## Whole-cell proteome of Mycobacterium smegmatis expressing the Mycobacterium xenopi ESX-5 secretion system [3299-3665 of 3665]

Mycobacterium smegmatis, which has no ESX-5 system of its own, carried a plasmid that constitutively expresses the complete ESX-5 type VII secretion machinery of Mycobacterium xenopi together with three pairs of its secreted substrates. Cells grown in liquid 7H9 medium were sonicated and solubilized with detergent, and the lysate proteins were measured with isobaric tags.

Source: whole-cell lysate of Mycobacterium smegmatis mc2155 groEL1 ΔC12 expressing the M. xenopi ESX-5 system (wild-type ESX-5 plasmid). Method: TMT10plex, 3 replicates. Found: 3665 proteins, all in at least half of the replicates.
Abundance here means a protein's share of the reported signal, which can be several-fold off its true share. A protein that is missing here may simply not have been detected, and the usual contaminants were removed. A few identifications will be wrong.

gene name	accession	protein	abundance (ppm)	detected in
MSMEG_6722	A0R6Z2	ER-bound oxygenase mpaB/mpaB'/Rubber oxygenase catalytic domain-containing protein	19	3/3
MSMEG_2777	A0QW20	Alpha/beta hydrolase fold	19	3/3
MSMEG_5492	A0R3J2	Acetyl-CoA carboxylase carboxyltransferase	19	3/3
moaE	A0R446	Molybdopterin converting factor, subunit 2	19	3/3
MSMEG_5521	A0R3M0	Acetyl-CoA acetyltransferase	19	2/3
MSMEG_3688	A0QYK3	Uncharacterized protein	19	3/3
MSMEG_1131	A0QRI7	Tryptophan-rich sensory protein	19	3/3
MSMEG_2958	A0QWI9	Secreted protein	19	3/3
MSMEG_5019	A0R282	Regulatory protein	19	3/3
MSMEG_2428	A0QV30	DNA-binding protein	19	3/3
MSMEG_2894	A0QWC6	Steroid monooxygenase	19	3/3
MSMEG_2596	A0QVJ5	Peptidase C26	19	2/3
MSMEG_6674	A0R6U4	Transcriptional regulator, LysR family protein	19	2/3
MSMEG_3430	A0QXU6	SAM-dependent methyltransferase	19	3/3
MSMEG_5375	A0R380	GntR-family protein transcriptional regulator	19	2/3
MSMEG_4473	A0R0Q8	Integral membrane protein	19	3/3
MSMEG_3964	A0QZB5	Pyruvate dehydrogenase	19	3/3
MSMEG_4471	A0R0Q6	MarR-family protein transcriptional regulator	19	3/3
MSMEG_0549	A0QPX2	ABC transporter, permease protein	19	3/3
MSMEG_4023	A0QZH1	Oxidoreductase	18	2/3
MSMEG_2756	A0QVZ9	DUF7455 domain-containing protein	18	3/3
MSMEG_1007	A0QR70	Probable membrane transporter protein	18	3/3
rpsN	A0R550	Small ribosomal subunit protein uS14A	18	3/3
MSMEG_1992	A0QTW8	L-carnitine dehydratase/bile acid-inducible protein F	18	3/3
MSMEG_3572	A0QY87	Transcriptional regulator, TetR family protein	18	3/3
MSMEG_6273	A0R5Q4	Integral membrane protein	18	3/3
MSMEG_4007	A0QZF5	Oxidoreductase, 2OG-Fe(II) oxygenase family protein	18	3/3
MSMEG_6489	A0R6B4	2,6-dihydroxypyridine hydroxylase	18	3/3
MSMEG_1649	A0QSY8	FAD dependent oxidoreductase	18	3/3
MSMEG_2880	A0QWB2	Enoyl-CoA hydratase	18	2/3
MSMEG_4172	A0QZW4	D-ribose-binding periplasmic protein RbsB	18	3/3
MSMEG_6216	A0R5J7	Integral membrane protein	18	3/3
MSMEG_3497	A0QY13	Transcriptional regulator, ArsR family protein	18	3/3
MSMEG_6275	A0R5Q6	DNA polymerase III subunit epsilon	18	3/3
MSMEG_4619	A0R146	Putative cytochrome P450 126	18	3/3
MSMEG_1572	A0QSR3	Transcriptional regulator, GntR family protein	18	3/3
MSMEG_1023	A0QR84	Integral membrane transporter	18	3/3
MSMEG_5402	A0R3A5	Dehydrogenase DhgA	18	2/3
MSMEG_3192	A0QX68	Mycothiol-dependent maleylpyruvate isomerase metal-binding domain-containing protein	18	2/3
MSMEG_0588	A0QQ11	Putative rhamnose tranport protein, MFS family protein	18	3/3
MSMEG_5929	A0R4R7	VTC domain-containing protein	18	3/3
MSMEG_1101	A0QRF8	Uncharacterized protein	18	2/3
MSMEG_2924	A0QWF5	Permease binding-protein component	18	3/3
MSMEG_3353	A0QXM2	SnoaL-like domain-containing protein	18	3/3
MSMEG_3032	A0QWR2	Transmembrane protein	18	3/3
MSMEG_5474	A0R3H4	Universal stress protein family protein	18	3/3
recO	A0R0S5	DNA repair protein RecO	18	3/3
MSMEG_3926	A0QZ77	Cation-transporting ATPase Pma1	18	2/3
MSMEG_0987	A0QR51	Transmembrane protein	17	3/3
MSMEG_4663	A0R188	Protein IolB	17	3/3
MSMEG_0638	A0QQ60	Conserved hypothetical proline and threonine rich protein	17	3/3
MSMEG_0052	A0QNI2	Uncharacterized protein	17	3/3
MSMEG_4486	A0R0S0	Transcriptional regulator, ArsR family protein	17	3/3
MSMEG_5122	A0R2I1	Ferredoxin	17	3/3
MSMEG_0661	A0QQ82	Glutamate-1-semialdehyde 2,1-aminomutase	17	2/3
MSMEG_0697	A0QQB6	Integral membrane protein	17	3/3
mobA	A0R169	Probable molybdenum cofactor guanylyltransferase	17	3/3
cobG	A0QZ24	Precorrin-3B synthase	17	2/3
MSMEG_1411	A0QSA6	Universal stress protein family protein	17	2/3
MSMEG_4343	A0R0D1	SHOCT domain-containing protein	17	3/3
MSMEG_6880	A0R7E4	Hydrophobic amino acid ABC transporter, putative	17	3/3
MSMEG_4365	A0R0F2	DUF4185 domain-containing protein	17	2/3
MSMEG_5451	A0R3F2	Alkylated DNA repair protein	17	2/3
MSMEG_5921	A0R4Q9	ChsH2 C-terminal OB-fold domain-containing protein	17	3/3
MSMEG_0925	A0QQZ0	Methylase	17	3/3
MSMEG_6006	A0R4Z4	Uncharacterized protein	17	2/3
ptsI	A0QNL6	Phosphoenolpyruvate-protein phosphotransferase	17	3/3
MSMEG_4833	A0R1Q1	Putative acyl-CoA dehydrogenase	17	3/3
MSMEG_4761	A0R1I0	ABC transporter ATP-binding protein	17	3/3
MSMEG_6564	A0R6I8	Transcriptional regulator, TetR family protein	17	2/3
MSMEG_4610	A0R139	IgiC, putative	16	3/3
MSMEG_5563	A0R3R0	AraC-family protein transcriptional regulator	16	3/3
pcaB	A0QVK2	3-carboxy-cis,cis-muconate cycloisomerase	16	3/3
MSMEG_1206	A0QRR0	Uncharacterized protein	16	2/3
MSMEG_5867	A0R4K6	Nuclear transport factor 2 (NTF2) domain superfamily protein	16	3/3
MSMEG_6923	A0R7I0	TIGR03084 family protein	16	3/3
MSMEG_6752	A0R722	Glucanase	16	3/3
MSMEG_3092	A0QWW9	Transcriptional regulator, sugar-binding family protein	16	3/3
MSMEG_5401	A0R3A4	Polyketide cyclase / dehydrase and lipid transport	16	3/3
MSMEG_4389	A0R0H6	Monooxygenase, NtaA/SnaA/SoxA family protein	16	2/3
MSMEG_3668	A0QYI3	Acyl-CoA dehydrogenase	16	2/3
MSMEG_2680	A0QVS7	Amino acid transporter	16	3/3
bioB	A0QX70	Biotin synthase	16	2/3
MSMEG_2650	A0QVP9	Acyl-CoA dehydrogenase	16	3/3
cobS	A0R065	Adenosylcobinamide-GDP ribazoletransferase	16	3/3
MSMEG_6486	A0R6B1	Oxidoreductase, FAD/FMN-binding	16	3/3
vgb	A0R1Y1	Virginiamycin B lyase	16	3/3
MSMEG_5926	A0R4R5	Putative secreted protein	16	2/3
MSMEG_6178	A0R5G0	D-galactonate transporter	16	3/3
MSMEG_6475	A0R6A0	SnoaL-like domain-containing protein	16	3/3
MSMEG_4033	A0QZI1	TetR-family protein transcriptional regulator	16	3/3
MSMEG_3274	A0QXE7	MerR-family protein transcriptional regulator	16	2/3
MSMEG_5572	A0R3R9	Sugar ABC transporter permease protein	16	3/3
MSMEG_5708	A0R453	DUF2510 domain-containing protein	16	3/3
MSMEG_1460	A0QSF4	Pyridine nucleotide-disulphide oxidoreductase	16	2/3
MSMEG_2600	A0QVJ9	Regulatory protein	16	3/3
tatB	A0R2D1	Sec-independent protein translocase protein TatB	15	2/3
MSMEG_0452	A0QPM7	Inner membrane permease YgbN	15	3/3
MSMEG_0992	A0QR56	2-nitropropane dioxygenase, NPD	15	2/3
kshB	A0R525	3-ketosteroid-9-alpha-monooxygenase, ferredoxin reductase component	15	3/3
MSMEG_5956	A0R4U4	NAD dependent epimerase/dehydratase family protein	15	3/3
MSMEG_6485	A0R6B0	ATP binding protein	15	3/3
MSMEG_4694	A0R1B7	HNH endonuclease family protein	15	3/3
MSMEG_0996	A0QR60	Glycosyltransferase involved in cell wall biogenesis	15	2/3
MSMEG_5661	A0R406	ABC transporter ATP-binding protein	15	2/3
MSMEG_1979	A0QTV5	Antibiotic biosynthesis monooxygenase	15	3/3
MSMEG_3980	A0QZC9	Transcriptional regulator, GntR family protein	15	3/3
MSMEG_3917	A0QZ68	Uncharacterized protein	15	3/3
MSMEG_2800	A0QW43	NADPH-dependent fmn reductase	15	3/3
MSMEG_0458	A0QPN3	Two-component system sensor kinase	15	2/3
MSMEG_4242	A0R031	Transcriptional regulatory protein	15	2/3
MSMEG_1734	A0QT68	Gamma-glutamylcyclotransferase	15	3/3
MSMEG_4162	A0QZV4	Dihydrodipicolinate synthase family protein	15	2/3
MSMEG_0105	A0QNN3	DNA-binding response regulator, LuxR family protein	15	3/3
eutC	A0QSP7	Ethanolamine ammonia-lyase light chain	14	2/3
MSMEG_5873	A0R4L2	Uncharacterized protein	14	2/3
MSMEG_0248	A0QP25	Uncharacterized protein	14	2/3
MSMEG_3365	A0QXN4	Transcriptional regulator, AraC family protein	14	3/3
MSMEG_1188	A0QRP2	DUF7159 domain-containing protein	14	3/3
MSMEG_1792	A0QTC6	Uncharacterized protein	14	2/3
MSMEG_6649	A0R6S0	Methylenetetrahydrofolate reductase	14	3/3
MSMEG_5605	A0R3V1	Cytochrome bd ubiquinol oxidase, subunit I	14	2/3
MSMEG_1375	A0QS73	Tagatose-1,6-bisphosphate aldolase GatY	14	3/3
MSMEG_2538	A0QVD7	MarR-family protein transcriptional regulator	14	2/3
MSMEG_5526	A0R3M5	Peptidoglycan-binding LysM	14	2/3
MSMEG_3260	A0QXD3	LysR-family protein transcriptional regulator	14	3/3
MSMEG_6000	A0R4Y8	Short chain dehydrogenase	14	3/3
MSMEG_5860	A0R4J9	Transcriptional regulator, TetR family protein	14	3/3
MSMEG_1388	A0QS86	Enoyl-CoA hydratase	14	3/3
MSMEG_3464	A0QXY0	Alcohol dehydrogenase	14	3/3
MSMEG_6063	A0R547	Fe uptake system integral membrane protein	14	3/3
MSMEG_4353	A0R0E0	Uncharacterized protein	14	2/3
MSMEG_0511	A0QPT5	Putative sugar isomerase, AgaS family protein	14	3/3
MSMEG_5190	A0R2P8	TetR-family protein transcriptional regulator	14	3/3
MSMEG_6107	A0R590	Limonene 1,2-monooxygenase	14	3/3
MSMEG_3126	A0QX03	SUF system FeS assembly protein, NifU family protein	14	3/3
MSMEG_1501	A0QSJ5	S-adenosyl-L-methionine-dependent methyltransferase	14	2/3
MSMEG_2763	A0QW06	dUTPase	14	3/3
MSMEG_5319	A0R327	Alkyl hydroperoxide reductase AhpD	14	3/3
MSMEG_2260	A0QUM4	Putative transcriptional regulator	14	3/3
arsB	A0QRM6	Arsenical-resistance protein	14	2/3
espG3	A0QQ45	ESX-3 secretion-associated protein EspG3	14	3/3
MSMEG_1314	A0QS17	SseB protein N-terminal domain-containing protein	14	3/3
MSMEG_5196	A0R2Q4	Fasciclin domain protein	14	3/3
MSMEG_3338	A0QXK7	Oxidoreductase, FAD/FMN-binding	14	2/3
MSMEG_5001	A0R263	Pesticide degrading monooxygenase	14	2/3
MSMEG_3331	A0QXK1	Lipopolysaccharide assembly protein A domain-containing protein	14	2/3
MSMEG_4851	A0R1R9	Caib/baif family protein	14	3/3
MSMEG_1177	A0QRN1	Cytosine/purines/uracil/thiamine/allantoin permease family protein	13	3/3
MSMEG_3171	A0QX49	Uncharacterized protein	13	3/3
MSMEG_5347	A0R353	Transporter, major facilitator family protein	13	2/3
MSMEG_0069	A0QNJ9	Translation initiation factor IF-2 protein	13	2/3
MSMEG_0171	A0QNU9	Histone deacetylase superfamily protein	13	2/3
MSMEG_4107	A0QZQ1	Phosphoglycerate mutase, putative	13	2/3
MSMEG_4349	A0R0D6	Conserved hypothetical proline rich protein	13	3/3
MSMEG_4622	A0R147	Transcriptional regulator, TetR family protein	13	3/3
MSMEG_6762	A0R732	Transcriptional regulator	13	3/3
MSMEG_5971	A0R4V9	Methyltransferase type 11	13	3/3
MSMEG_0730	A0QQE8	Oleandomycin glycosyltransferase	13	3/3
MSMEG_6624	A0R6P5	SnoaL-like domain-containing protein	13	3/3
MSMEG_3421	A0QXT7	Inner membrane metabolite transport protein YdfJ	13	3/3
MSMEG_4205	A0QZZ5	Putative transcriptional regulator	13	3/3
MSMEG_2183	A0QUE9	Uncharacterized protein	13	3/3
MSMEG_0011	A0QNE4	FAD-binding 9, siderophore-interacting	13	2/3
MSMEG_4854	A0R1S2	Peptidase, M24 family protein	13	3/3
MSMEG_1371	A0QS69	Mannose-6-phosphate isomerase	13	3/3
MSMEG_0817	A0QQN3	LysR-family protein transcriptional regulator	13	2/3
MSMEG_3986	A0QZD4	Acetyl-coenzyme A synthetase	13	2/3
MSMEG_5142	A0R2K0	Beta-glucosidase	13	2/3
MSMEG_3903	A0QZ55	Low molecular weight antigen MTB12	13	2/3
MSMEG_4980	A0R243	Major facilitator superfamily protein MFS_1	13	3/3
MSMEG_2686	A0QVT3	Transmembrane protein	13	3/3
MSMEG_0157	A0QNT5	Oxalyl-CoA decarboxylase	13	3/3
MSMEG_1772	A0QTA6	Iron-binding zinc finger CDGSH type domain-containing protein	13	3/3
MSMEG_5332	A0R339	Transcriptional regulator, TetR family protein	13	3/3
MSMEG_6328	A0R5V7	tRNA adenosine deaminase	13	3/3
MSMEG_2029	A0QU03	3-ketoacyl-ACP/CoA redutase	13	3/3
MSMEG_1312	A0QS14	DUF2510 domain-containing protein	13	3/3
MSMEG_2770	A0QW12	Probable conserved integral membrane alanine and leucine rich protein	12	3/3
derI2	A0R757	D-erythrulose-4-phosphate isomerase 2	12	3/3
MSMEG_6035	A0R521	Nitrilotriacetate monooxygenase component B	12	2/3
MSMEG_0187	A0QNW6	Acetyltransferase	12	3/3
MSMEG_4393	A0R0I0	Carboxyvinyl-carboxyphosphonate phosphorylmutase	12	2/3
MSMEG_0807	A0QQM3	Leupeptin-inactivating enzyme 1	12	3/3
MSMEG_0295	A0QP72	Oxidoreductase, FAD-binding	12	2/3
MSMEG_1894	A0QTM2	Short chain dehydrogenase	12	3/3
MSMEG_5694	A0R439	DUF2771 domain-containing protein	12	3/3
MSMEG_2547	A0QVE6	Transcriptional regulator	12	2/3
catA	A0QTN9	Catechol 1,2-dioxygenase	12	2/3
MSMEG_1227	A0QRT1	Transcriptional regulator, GntR family protein	12	3/3
MSMEG_2102	A0QU72	Nitrate transport ATP-binding protein NrtD	12	3/3
MSMEG_4040	A0QZI8	Nitroreductase	12	2/3
MSMEG_6465	A0R690	Chloride channel	12	2/3
MSMEG_5625	A0R3X1	Cyclododecanone monooxygenase	12	2/3
MSMEG_4894	A0R1W2	DUF4333 domain-containing protein	12	3/3
rnhA	A0R3Q8	Ribonuclease H	12	3/3
MSMEG_1377	A0QS75	DeoR-family protein transcriptional regulator	12	3/3
MSMEG_1385	A0QS82	PAP2 superfamily protein	12	3/3
MSMEG_5015	A0R278	Secreted protein	12	3/3
MSMEG_4540	A0R0X4	Acetyltransferase, gnat family protein	12	2/3
MSMEG_5437	A0R3D8	Probable serine/threonine-protein kinase PknB	12	3/3
MSMEG_6790	A0R760	AP endonuclease, family protein 2	12	2/3
MSMEG_0251	A0QP28	NYN domain-containing protein	12	2/3
MSMEG_0212	A0QNY9	Lyase	12	3/3
MSMEG_2077	A0QU50	Acyl-CoA dehydrogenase, C-domain protein	12	3/3
MSMEG_5101	A0R2G1	ESX-1 secretion-associated protein	12	2/3
MSMEG_3785	A0QYU0	PfkB-family protein carbohydrate kinase	11	3/3
MSMEG_0486	A0QPR1	Putative ABC transporter, periplasmic protein	11	2/3
MSMEG_1176	A0QRN0	PE-PPE domain-containing protein	11	3/3
ispD	A0R560	2-C-methyl-D-erythritol 4-phosphate cytidylyltransferase	11	3/3
MSMEG_4136	A0QZS9	dTDP-glucose 4,6-dehydratase	11	3/3
mmsB	A0QSJ0	3-hydroxyisobutyrate dehydrogenase	11	3/3
MSMEG_5091	A0R2F3	Uncharacterized protein	11	3/3
MSMEG_6368	A0R5Z4	DNA-binding protein	11	3/3
MSMEG_4972	A0R235	Acetyltransferase	11	2/3
MSMEG_2368	A0QUX2	Transcriptional regulator, TetR family protein domain protein, putative	11	2/3
MSMEG_3153	A0QX30	Uncharacterized protein	11	3/3
MSMEG_3603	A0QYB8	Oxidoreductase, zinc-binding dehydrogenase family protein	11	3/3
MSMEG_1294	A0QRZ6	Allantoicase	11	3/3
MSMEG_6135	A0R5B8	Uncharacterized protein	11	3/3
MSMEG_3947	A0QZ99	6-phosphofructokinase isozyme 2	11	3/3
MSMEG_4338	A0R0C5	Possible transcriptional regulatory protein	11	3/3
MSMEG_1678	A0QT15	Transcriptional regulator, LysR family protein	11	2/3
MSMEG_0175	A0QNV3	FAD dependent oxidoreductase, putative	11	3/3
MSMEG_0161	A0QNT9	Formate dehydrogenase, alpha subunit	11	2/3
MSMEG_5144	A0R2K2	Xylosidase/arabinosidase	11	2/3
MSMEG_3733	A0QYP5	Glutathione peroxidase	11	3/3
MSMEG_1984	A0QTW0	Haloacetate dehalogenase H-1	11	3/3
MSMEG_1526	A0QSM1	Cutinase	11	3/3
MSMEG_2550	A0QVE9	Glyoxylate reductase	11	2/3
MSMEG_1198	A0QRQ2	Uncharacterized protein	10	3/3
MSMEG_6764	A0R734	Transcriptional regulator, TetR family protein	10	2/3
eda	A0QP88	2-dehydro-3-deoxyphosphogluconate aldolase/4-hydroxy-2-oxoglutarate aldolase	10	3/3
MSMEG_0883	A0QQU8	Amidohydrolase family protein	10	2/3
lfrA	A0R5K5	Multidrug efflux pump LfrA	10	2/3
MSMEG_3928	A0QZ79	[NiFe] hydrogenase, alpha subunit, putative	10	2/3
MSMEG_3000	A0QWN0	Metallopeptidase, zinc binding	10	2/3
MSMEG_6180	A0R5G2	Secreted protein	10	2/3
MSMEG_6784	A0R754	Beta-lactamase	10	3/3
MSMEG_3527	A0QY42	Putative HTH-type transcriptional regulator	9.9	2/3
MSMEG_4827	A0R1P5	Aminoglycoside phosphotransferase	9.9	2/3
MSMEG_2502	A0QVA3	Transporter ATPase	9.9	2/3
MSMEG_0156	A0QNT4	Transcriptional regulator, LysR family protein	9.9	2/3
MSMEG_1839	A0QTH1	Alkane 1-monooxygenase	9.9	2/3
MSMEG_6857	A0R7C3	Putative transcription regulator	9.8	3/3
MSMEG_4000	A0QZE8	Hypothetical ABC transporter ATP-binding protein YphE	9.8	3/3
MSMEG_0100	A0QNM9	Phosphotyrosine protein phosphatase ptpb	9.8	2/3
MSMEG_3978	A0QZC8	Beta-lactamase	9.8	2/3
MSMEG_6546	A0R6H0	Transcriptional regulatory protein	9.6	2/3
MSMEG_2896	A0QWC8	Luciferase-like domain-containing protein	9.6	3/3
MSMEG_2454	A0QV56	Translation initiation inhibitor	9.6	3/3
MSMEG_2642	A0QVP1	DUF2277 domain-containing protein	9.6	3/3
MSMEG_5040	A0R2A1	Transcriptional regulator, TetR family protein	9.5	3/3
MSMEG_0307	A0QP84	Transcriptional regulator, AraC family protein	9.5	2/3
MSMEG_1194	A0QRP8	Uncharacterized protein	9.4	2/3
MSMEG_5527	A0R3M6	Transmembrane protein	9.4	3/3
MSMEG_1236	A0QRT9	Mpr protein	9.3	3/3
MSMEG_3639	A0QYF4	3-methyladenine DNA glycosylase	9.2	2/3
MSMEG_1508	A0QSK2	Amino acid permease-associated region	9	2/3
MSMEG_2916	A0QWE7	DNA-binding response regulator, PhoP family protein	9	2/3
MSMEG_3157	A0QX34	TVP38/TMEM64 family membrane protein	9	2/3
MSMEG_4344	A0R0D0	Putative monooxygenase	8.9	2/3
MSMEG_5869	A0R4K7	Putative short chain dehydrogenase	8.9	3/3
MSMEG_3827	A0QYY1	Glutamine synthetase	8.9	2/3
MSMEG_5264	A0R2X2	GPP34 family phosphoprotein	8.8	3/3
MSMEG_4462	A0R0P6	Sodium:solute symporter	8.8	2/3
MSMEG_3388	A0QXQ6	S-(Hydroxymethyl)glutathione dehydrogenase/class III alcohol dehydrogenase	8.7	3/3
MSMEG_6567	A0R6J2	Iron-dependent peroxidase	8.6	2/3
MSMEG_6468	A0R693	3-methyladenine DNA glycosylase	8.6	2/3
MSMEG_0419	A0QPJ4	Integral membrane protein	8.6	3/3
MSMEG_1026	A0QR86	Putative acetyltransferase	8.6	2/3
MSMEG_4762	A0R1I1	ABC transporter binding protein	8.6	3/3
egtC	A0R5M9	Gamma-glutamyl-hercynylcysteine sulfoxide hydrolase	8.5	2/3
MSMEG_2813	A0QW56	Sensor kinase	8.5	2/3
MSMEG_6378	A0R603	Senescence marker protein-30	8.5	2/3
MSMEG_5301	A0R309	Transcriptional regulator	8.4	3/3
MSMEG_2969	A0QWK0	NADH:flavin oxidoreductase/nadh oxidase	8.2	2/3
MSMEG_1414	A0QSA9	Amidinotransferase	8.2	2/3
MSMEG_1518	A0QSL2	Membrane protein NfeD2 N-terminal transmembrane domain-containing protein	8.2	3/3
MSMEG_0353	A0QPC8	Uncharacterized protein	8.2	2/3
MSMEG_0481	A0QPQ6	FAD dependent oxidoreductase	8.1	2/3
MSMEG_1487	A0QSI1	Putative zinc-finger domain-containing protein	8.1	2/3
MSMEG_1746	A0QT80	6-hydroxy-D-nicotine oxidase	8	2/3
MSMEG_0182	A0QNW0	Epoxide hydrolase 1	8	2/3
MSMEG_0340	A0QPB5	Enoyl-CoA hydratase/isomerase family protein	8	3/3
MSMEG_1137	A0QRJ3	Amino acid permease-associated region	7.9	2/3
MSMEG_1482	A0QSH6	Putative S-adenosyl-L-methionine-dependent methyltransferase MSMEG_1482/MSMEI_1446	7.9	2/3
MSMEG_4368	A0R0F6	Putative regulatory protein, FmdB family protein	7.8	2/3
MSMEG_5760	A0R4A1	GntR-family protein regulator	7.8	2/3
MSMEG_5046	A0R2A8	Drug transporter	7.7	3/3
MSMEG_6506	A0R6D1	Nicotinamidase/pyrazinamidase	7.7	3/3
MSMEG_3350	A0QXL9	TRAP transporter, DctM-like membrane protein	7.6	2/3
MSMEG_3993	A0QZE1	Asp/Glu racemase	7.5	2/3
MSMEG_4075	A0QZM0	CoA-binding protein	7.5	2/3
MSMEG_6865	A0R7D1	ABC transporter solute binding lipoprotein	7.5	2/3
MSMEG_1481	A0QSH5	Putative S-adenosyl-L-methionine-dependent methyltransferase MSMEG_1481/MSMEI_1445	7.5	2/3
MSMEG_2942	A0QWH3	Glyoxalase/bleomycin resistance protein/dioxygenase superfamily protein	7.5	2/3
mftE	A0QSC0	Mycofactocin precursor peptide peptidase	7.4	3/3
MSMEG_0856	A0QQS0	DNA-binding response regulator, LuxR family protein	7.4	3/3
MSMEG_1962	A0QTU0	Lipoprotein	7.3	3/3
rshA	A0QTP3	Anti-sigma factor RshA	7.3	3/3
MSMEG_0339	A0QPB4	FMN-dependent monooxygenase	7.2	3/3
MSMEG_1909	A0QTN7	Putative HTH-type transcriptional regulator YnfL	7.1	3/3
MSMEG_6743	A0R713	Lactoylglutathione lyase	7.1	2/3
MSMEG_2985	A0QWL6	Fumarate hydratase class I	7	2/3
MSMEG_1315	A0QS16	Transporter, small conductance mechanosensitive ion channel (MscS) family protein	7	3/3
MSMEG_2027	A0QU01	Nitroreductase	6.9	3/3
MSMEG_3392	A0QXR0	Acyl-CoA dehydrogenase domain protein	6.8	2/3
MSMEG_5812	A0R4F2	Carveol dehydrogenase	6.8	2/3
MSMEG_1528	A0QSM2	Cutinase	6.8	3/3
MSMEG_1486	A0QSI0	RNA polymerase sigma-70 factor	6.8	2/3
MSMEG_4982	A0R245	Uncharacterized protein	6.8	2/3
MSMEG_4987	A0R250	Glycosyl transferase	6.6	2/3
MSMEG_0839	A0QQQ5	ATP-dependent protease La (LON) domain subfamily protein	6.6	2/3
MSMEG_4547	A0R0Y0	Acyl-CoA dehydrogenase family protein	6.5	2/3
MSMEG_5666	A0R411	DUF2630 domain-containing protein	6.5	2/3
MSMEG_2957	A0QWI8	Mycothiol-dependent maleylpyruvate isomerase metal-binding domain-containing protein	6.5	3/3
MSMEG_6805	A0R774	Beta-lactamase	6.5	2/3
MSMEG_4211	A0R000	Two component system histidine kinase	6.5	2/3
ureA	A0QYE2	Urease subunit gamma	6.4	2/3
MSMEG_5193	A0R2Q1	Transcriptional regulator, AraC family protein	6.4	3/3
prmC	A0R213	Release factor glutamine methyltransferase	6.4	2/3
MSMEG_3164	A0QX41	HTH cro/C1-type domain-containing protein	6.3	2/3
MSMEG_2755	A0QVZ8	Uncharacterized protein	6.3	3/3
MSMEG_4887	A0R1V5	Cytochrome P450	6.2	2/3
MSMEG_4487	A0R0S1	Ferric uptake regulation protein	6.2	2/3
MSMEG_1219	A0QRS3	ABC-type transport system permease protein II	6.2	2/3
MSMEG_4565	A0R0Z7	Oxidoreductase	6.1	3/3
MSMEG_0210	A0QNY7	LprO protein	6.1	2/3
MSMEG_3826	A0QYY0	Uncharacterized protein	6.1	2/3
MSMEG_1106	A0QRG2	Transcriptional regulator, AraC family protein	6	3/3
MSMEG_0687	A0QQA7	YibE/F family protein	5.9	3/3
MSMEG_5234	A0R2U2	Short-chain dehydrogenase/reductase SDR	5.9	3/3
MSMEG_0291	A0QP68	Dioxygenase, TauD/TfdA family protein	5.8	2/3
MSMEG_4858	A0R1S6	Transcriptional regulator, TetR family protein	5.8	2/3
MSMEG_1612	A0QSV2	Extracellular solute-binding protein, family protein 3	5.6	2/3
MSMEG_5754	A0R499	Gp41 protein	5.6	2/3
MSMEG_6144	A0R5C7	Pe family protein	5.5	2/3
MSMEG_0984	A0QR47	Trap transporter, 4tm/12tm fusion protein	5.5	2/3
MSMEG_3593	A0QYA8	Sensor histidine kinase	5.4	2/3
MSMEG_5116	A0R2H5	DUF309 domain-containing protein	5.4	2/3
MSMEG_4370	A0R0F7	Regulatory protein	5.2	2/3
MSMEG_1838	A0QTH0	Cationic amino acid transporter	5.2	3/3
MSMEG_5629	A0R3X5	SMP-30/Gluconolactonase/LRE-like region domain-containing protein	5.1	3/3
MSMEG_0611	A0QQ34	Carboxylic ester hydrolase	5.1	2/3
MSMEG_1348	A0QS47	RNA polymerase ECF-subfamily protein sigma factor	5.1	2/3
MSMEG_4321	A0R0A8	DUF3052 domain-containing protein	5	2/3
MSMEG_4059	A0QZK7	Haloacid dehalogenase, type II	4.8	2/3
MSMEG_5036	A0R299	Rhomboid family protein	4.8	2/3
MSMEG_0437	A0QPL2	Probable queuosine precursor transporter	4.7	2/3
MSMEG_6230	A0R5L2	Probable acyltransferase	4.7	2/3
MSMEG_6503	A0R6C9	Transcriptional regulator, TetR family protein	4.6	2/3
MSMEG_4183	A0QZX4	Phosphoglycolate phosphatase, chromosomal	4.4	2/3
MSMEG_5651	A0R3Z6	Transcriptional regulator, LuxR family protein	4.2	2/3
MSMEG_1069	A0QRC7	Amino acid permease-associated region	4.2	2/3
MSMEG_1771	A0QTA5	Methylase, putative	4.2	3/3
MSMEG_0303	A0QP79	Alcohol dehydrogenase, zinc-containing	4.2	2/3
MSMEG_3946	A0QZ97	Probable conserved transmembrane protein	4	2/3
MSMEG_6758	A0R728	Transport integral membrane protein	4	2/3
MSMEG_1299	A0QS01	Oxidoreductase, 2OG-Fe(II) oxygenase family protein	3.9	2/3
MSMEG_3575	A0QY90	Cytidine/deoxycytidylate deaminase, zinc-binding region	3.6	3/3
MSMEG_5109	A0R2H0	Metallo-beta-lactamase domain-containing protein	3.6	2/3
MSMEG_2906	A0QWD7	Luciferase-like domain-containing protein	3.5	2/3
MSMEG_5075	A0R2D7	ABC transporter ATP-binding protein	3.1	2/3
MSMEG_0357	A0QPD2	Transmembrane transport protein	3	2/3
MSMEG_2682	A0QVS9	Transcriptional regulator	3	2/3
cdd	A0QT11	Cytidine deaminase	2.6	2/3